**Vitis vinifera pectinesterase (VIT_04s0044g01000) [F6I0G4]**

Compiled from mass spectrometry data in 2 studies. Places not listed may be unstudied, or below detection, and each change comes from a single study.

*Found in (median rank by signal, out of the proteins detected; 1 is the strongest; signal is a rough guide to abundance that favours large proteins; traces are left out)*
  berry skin | #580 of 940 (1 study)
  berry skin (Vitis vinifera with Vitis labrusca) | #570 of 820 (1 study)
  berry skin (Vitis vinifera with Vitis berlandieri with Vitis riparia) | #650 of 1000 (1 study)
  leaf petiole | #2200 of 3900 (1 study)
  leaf petiole (Vitis vinifera with Grapevine red blotch virus) | #2700 of 4000 (1 study)